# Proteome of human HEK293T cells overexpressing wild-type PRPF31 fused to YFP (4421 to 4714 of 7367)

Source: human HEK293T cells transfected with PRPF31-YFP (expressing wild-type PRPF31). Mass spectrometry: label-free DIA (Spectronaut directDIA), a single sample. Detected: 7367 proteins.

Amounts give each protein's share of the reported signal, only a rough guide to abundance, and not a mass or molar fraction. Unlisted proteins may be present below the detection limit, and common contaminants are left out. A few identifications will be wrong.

CEP131 [Q9UPN4]: 11 ppm; ECSIT [Q9BQ95]: 11 ppm; PLSCR1 [O15162]: 11 ppm; FKBP15 [Q5T1M5]: 11 ppm; OXR1 [Q8N573]: 11 ppm; GUF1 [Q8N442]: 11 ppm; SERPINB9 [P50453]: 11 ppm; RNF220 [Q5VTB9]: 11 ppm; SHCBP1 [Q8NEM2]: 11 ppm; RRAGC [Q9HB90]: 11 ppm; SLC6A6 [P31641]: 11 ppm; KGD4 [P82909]: 11 ppm; ATE1 [O95260]: 11 ppm; LAGE3 [Q14657]: 11 ppm; ITGA2 [P17301]: 11 ppm; BRD7 [Q9NPI1]: 11 ppm; ERCC3 [P19447]: 11 ppm; SP1 [P08047]: 11 ppm; BUB1 [O43683]: 11 ppm; EML1 [O00423]: 11 ppm; COG1 [Q8WTW3]: 11 ppm; SLC30A7 [Q8NEW0]: 11 ppm.
SORBS3 [O60504]: 11 ppm; DERA [Q9Y315]: 11 ppm; KLHL11 [Q9NVR0]: 11 ppm; TUT4 [Q5TAX3]: 11 ppm; NCEH1 [Q6PIU2]: 11 ppm; MFN1 [Q8IWA4]: 11 ppm; TBC1D17 [Q9HA65]: 11 ppm; MEAK7 [Q6P9B6]: 11 ppm; VPS35L [Q7Z3J2]: 11 ppm; SEL1L [Q9UBV2]: 11 ppm; R3HCC1 [Q9Y3T6]: 11 ppm; ZFAND1 [Q8TCF1]: 11 ppm; PLEKHA1 [Q9HB21]: 11 ppm; TRIM3 [O75382]: 11 ppm; STEEP1 [Q9H5V9]: 11 ppm; PCK2 [Q16822]: 11 ppm; AMFR [Q9UKV5]: 11 ppm; DDX59 [Q5T1V6]: 11 ppm; KIAA2013 [Q8IYS2]: 11 ppm; CHCHD1 [Q96BP2]: 11 ppm; CERS2 [Q96G23]: 11 ppm; CTU2 [Q2VPK5]: 11 ppm.
MZT2B [Q6NZ67]: 11 ppm; SMG7 [Q92540]: 11 ppm; C1orf122 [Q6ZSJ8]: 11 ppm; RAP2A [P10114]: 11 ppm; INTS10 [Q9NVR2]: 11 ppm; ABHD11 [Q8NFV4]: 11 ppm; NMT2 [O60551]: 11 ppm; HLA-C [P10321]: 11 ppm; PAXIP1 [Q6ZW49]: 11 ppm; PCIF1 [Q9H4Z3]: 11 ppm; TRIM4 [Q9C037]: 11 ppm; UGT8 [Q16880]: 11 ppm; BUD13 [Q9BRD0]: 11 ppm; ARHGEF16 [Q5VV41]: 11 ppm; MFSD10 [Q14728]: 11 ppm; ISCA1 [Q9BUE6]: 11 ppm; SCAI [Q8N9R8]: 11 ppm; CCZ1B/CCZ1 [P86790]: 11 ppm; BORCS6 [Q96GS4]: 11 ppm; LRFN1 [Q9P244]: 11 ppm; PRKD2 [Q9BZL6]: 11 ppm; ANXA1 [P04083]: 11 ppm.
ATP11C [Q8NB49]: 11 ppm; ANO10 [Q9NW15]: 11 ppm; ADISSP [Q9GZN8]: 11 ppm; AGTPBP1 [Q9UPW5]: 11 ppm; RMND5A [Q9H871]: 11 ppm; NPRL3 [Q12980]: 11 ppm; LRCH1 [Q9Y2L9]: 11 ppm; RBIS [Q8N0T1]: 11 ppm; HMCES [Q96FZ2]: 11 ppm; RECQL5 [O94762]: 11 ppm; MTA3 [Q9BTC8]: 11 ppm; CTTNBP2NL [Q9P2B4]: 11 ppm; SMIM8 [Q96KF7]: 11 ppm; MTX3 [Q5HYI7]: 11 ppm; FBXO9 [Q9UK97]: 11 ppm; DUSP11 [O75319]: 11 ppm; MALT1 [Q9UDY8]: 11 ppm; CLCN7 [P51798]: 11 ppm; CLN5 [O75503]: 11 ppm; TNFRSF10B [O14763]: 11 ppm; BTN2A1 [Q7KYR7]: 11 ppm; EBF3 [Q9H4W6]: 11 ppm.
TANC2 [Q9HCD6]: 11 ppm; ABI2 [Q9NYB9]: 11 ppm; ENTR1 [Q96C92]: 11 ppm; MED30 [Q96HR3]: 11 ppm; AGPAT2 [O15120]: 11 ppm; EXOC6B [Q9Y2D4]: 11 ppm; ARHGEF18 [Q6ZSZ5]: 11 ppm; ANK3 [Q12955]: 11 ppm; EXOC6 [Q8TAG9]: 11 ppm; ANAPC16 [Q96DE5]: 11 ppm; ARMCX3 [Q9UH62]: 11 ppm; RNF167 [Q9H6Y7]: 11 ppm; PTBP3 [O95758]: 11 ppm; RBFA [Q8N0V3]: 11 ppm; ZDHHC13 [Q8IUH4]: 11 ppm; ARMC10 [Q8N2F6]: 11 ppm; SLC7A2 [P52569]: 11 ppm; USP19 [O94966]: 11 ppm; TASOR [Q9UK61]: 11 ppm; FASTKD3 [Q14CZ7]: 11 ppm; DSN1 [Q9H410]: 11 ppm; VRK3 [Q8IV63]: 11 ppm.
PAGR1 [Q9BTK6]: 11 ppm; WNK2 [Q9Y3S1]: 11 ppm; DERL2 [Q9GZP9]: 11 ppm; NCOA7 [Q8NI08]: 11 ppm; OSBPL2 [Q9H1P3]: 11 ppm; CENPC [Q03188]: 11 ppm; THEM4 [Q5T1C6]: 11 ppm; ZNF318 [Q5VUA4]: 11 ppm; PNMA2 [Q9UL42]: 11 ppm; SH3BGRL2 [Q9UJC5]: 11 ppm; IRAK1 [P51617]: 11 ppm; UACA [Q9BZF9]: 11 ppm; HUS1 [O60921]: 11 ppm; BCL11A [Q9H165]: 11 ppm; PIGU [Q9H490]: 11 ppm; C5orf24 [Q7Z6I8]: 11 ppm; ZSCAN18 [Q8TBC5]: 11 ppm; GSTCD [Q8NEC7]: 11 ppm; RNASET2 [O00584]: 11 ppm; PDF [Q9HBH1]: 11 ppm; CEP41 [Q9BYV8]: 11 ppm; ITGA4 [P13612]: 10 ppm.
TLK1 [Q9UKI8]: 10 ppm; TRAPPC11 [Q7Z392]: 10 ppm; C3 [P01024]: 10 ppm; GSKIP [Q9P0R6]: 10 ppm; CWF19L2 [Q2TBE0]: 10 ppm; BRPF3 [Q9ULD4]: 10 ppm; RNF213 [Q63HN8]: 10 ppm; MPP7 [Q5T2T1]: 10 ppm; MAN1A2 [O60476]: 10 ppm; WFS1 [O76024]: 10 ppm; USP46 [P62068]: 10 ppm; ALG13 [Q9NP73]: 10 ppm; SLC44A1 [Q8WWI5]: 10 ppm; ARMC8 [Q8IUR7]: 10 ppm; RABEPK [Q7Z6M1]: 10 ppm; SLC41A3 [Q96GZ6]: 10 ppm; TDRD3 [Q9H7E2]: 10 ppm; VPS13C [Q709C8]: 10 ppm; JAM3 [Q9BX67]: 10 ppm; EXOG [Q9Y2C4]: 10 ppm; TMED8 [Q6PL24]: 10 ppm; DONSON [Q9NYP3]: 10 ppm.
ZNF346 [Q9UL40]: 10 ppm; CEP95 [Q96GE4]: 10 ppm; NOL12 [Q9UGY1]: 10 ppm; PDPR [Q8NCN5]: 10 ppm; SLC27A3 [Q5K4L6]: 10 ppm; ATM [Q13315]: 10 ppm; SEC11C [Q9BY50]: 10 ppm; TPRG1L [Q5T0D9]: 10 ppm; INIP [Q9NRY2]: 10 ppm; DCAF5 [Q96JK2]: 10 ppm; AVEN [Q9NQS1]: 10 ppm; RIOK3 [O14730]: 10 ppm; GNAO1 [P09471]: 10 ppm; ERCC5 [P28715]: 10 ppm; SLC17A5 [Q9NRA2]: 10 ppm; CCDC91 [Q7Z6B0]: 10 ppm; ARPIN [Q7Z6K5]: 10 ppm; CHMP1B [Q7LBR1]: 10 ppm; MARCHF5 [Q9NX47]: 10 ppm; WDR81 [Q562E7]: 10 ppm; TMLHE [Q9NVH6]: 10 ppm; TM9SF1 [O15321]: 10 ppm.
DVL3 [Q92997]: 10 ppm; PSEN1 [P49768]: 10 ppm; OTUD7B [Q6GQQ9]: 10 ppm; WRAP73 [Q9P2S5]: 10 ppm; PDK1 [Q15118]: 10 ppm; PTPRG [P23470]: 10 ppm; ESRRA [P11474]: 10 ppm; NFIC [P08651]: 10 ppm; SETDB1 [Q15047]: 10 ppm; TOP3B [O95985]: 10 ppm; ARL14EP [Q8N8R7]: 10 ppm; WDR91 [A4D1P6]: 10 ppm; TLK2 [Q86UE8]: 10 ppm; PPIC [P45877]: 10 ppm; PGS1 [Q32NB8]: 10 ppm; OSBPL5 [Q9H0X9]: 10 ppm; ABLIM1 [O14639]: 10 ppm; CEPT1 [Q9Y6K0]: 10 ppm; KDM4B [O94953]: 10 ppm; ATAD2B [Q9ULI0]: 10 ppm; SKA1 [Q96BD8]: 10 ppm; AGPAT4 [Q9NRZ5]: 10 ppm.
SLC4A7 [Q9Y6M7]: 10 ppm; COMMD3 [Q9UBI1]: 10 ppm; FIBP [O43427]: 10 ppm; VASP [P50552]: 10 ppm; GOLGA3 [Q08378]: 10 ppm; CUTA [O60888]: 10 ppm; ESCO2 [Q56NI9]: 10 ppm; RPS6KA5 [O75582]: 10 ppm; KIF1B [O60333]: 10 ppm; DXO [O77932]: 10 ppm; LDAH [Q9H6V9]: 10 ppm; ATAD5 [Q96QE3]: 10 ppm; ARAP1 [Q96P48]: 10 ppm; SVIL [O95425]: 10 ppm; RAB27A [P51159]: 10 ppm; VPS18 [Q9P253]: 10 ppm; ZNF629 [Q9UEG4]: 10 ppm; PIPSL [A2A3N6]: 10 ppm; ALG11 [Q2TAA5]: 10 ppm; FAM241A [Q8N8J7]: 10 ppm; TOR3A [Q9H497]: 10 ppm; MBOAT2 [Q6ZWT7]: 10 ppm.
ALAS1 [P13196]: 10 ppm; LRSAM1 [Q6UWE0]: 9.9 ppm; RAD51AP1 [Q96B01]: 9.9 ppm; CDKN2AIPNL [Q96HQ2]: 9.9 ppm; PARL [Q9H300]: 9.9 ppm; SBF1 [O95248]: 9.9 ppm; APOBEC3C [Q9NRW3]: 9.9 ppm; DCAF16 [Q9NXF7]: 9.9 ppm; GIT2 [Q14161]: 9.9 ppm; AMD1 [P17707]: 9.9 ppm; RAP2B [P61225]: 9.9 ppm; GDE1 [Q9NZC3]: 9.9 ppm; AKAP10 [O43572]: 9.9 ppm; CRELD2 [Q6UXH1]: 9.9 ppm; MYO9B [Q13459]: 9.9 ppm; SLC12A6 [Q9UHW9]: 9.9 ppm; CDKN2C [P42773]: 9.9 ppm; MAOA [P21397]: 9.8 ppm; KDM2B [Q8NHM5]: 9.8 ppm; MPDZ [O75970]: 9.8 ppm; ZFP36L1 [Q07352]: 9.8 ppm; ERAP1 [Q9NZ08]: 9.8 ppm.
UBE2V2 [Q15819]: 9.8 ppm; ABHD16A [O95870]: 9.8 ppm; KMT2D [O14686]: 9.8 ppm; SERPINB1 [P30740]: 9.7 ppm; POGLUT1 [Q8NBL1]: 9.7 ppm; VTI1A [Q96AJ9]: 9.7 ppm; SLC38A9 [Q8NBW4]: 9.7 ppm; FIRRM [Q9NSG2]: 9.7 ppm; SMC6 [Q96SB8]: 9.7 ppm; DHX35 [Q9H5Z1]: 9.7 ppm; RALBP1 [Q15311]: 9.7 ppm; MED24 [O75448]: 9.7 ppm; NADK [O95544]: 9.7 ppm; AGO2 [Q9UKV8]: 9.7 ppm; AGPAT3 [Q9NRZ7]: 9.7 ppm; TTC13 [Q8NBP0]: 9.7 ppm; TUT7 [Q5VYS8]: 9.7 ppm; RBM5 [P52756]: 9.7 ppm; PLXNA1 [Q9UIW2]: 9.7 ppm; DCP2 [Q8IU60]: 9.7 ppm; CDYL [Q9Y232]: 9.7 ppm; ANO6 [Q4KMQ2]: 9.7 ppm.
FBXO30 [Q8TB52]: 9.7 ppm; DAPK3 [O43293]: 9.7 ppm; NUDT9 [Q9BW91]: 9.7 ppm; RETREG3 [Q86VR2]: 9.7 ppm; ECT2 [Q9H8V3]: 9.7 ppm; ITGAV [P06756]: 9.7 ppm; MBD1 [Q9UIS9]: 9.6 ppm; MTO1 [Q9Y2Z2]: 9.6 ppm; ETNK1 [Q9HBU6]: 9.6 ppm; ABHD14B [Q96IU4]: 9.6 ppm; PALS1 [Q8N3R9]: 9.6 ppm; FAM20B [O75063]: 9.6 ppm; SETMAR [Q53H47]: 9.6 ppm; HDAC6 [Q9UBN7]: 9.6 ppm; PIGW [Q7Z7B1]: 9.6 ppm; ERCC1 [P07992]: 9.6 ppm; TTC33 [Q6PID6]: 9.6 ppm; PEX11B [O96011]: 9.6 ppm; PTK2 [Q05397]: 9.5 ppm; PPP1R9B [Q96SB3]: 9.5 ppm; DCAKD [Q8WVC6]: 9.5 ppm; DPY19L3 [Q6ZPD9]: 9.5 ppm.
EML2 [O95834]: 9.5 ppm; PTGR3 [Q8N4Q0]: 9.5 ppm; TOM1L1 [O75674]: 9.5 ppm; SLC6A8 [P48029]: 9.5 ppm; MSMO1 [Q15800]: 9.5 ppm; MED12 [Q93074]: 9.5 ppm; CASC3 [O15234]: 9.5 ppm; HAUS2 [Q9NVX0]: 9.5 ppm.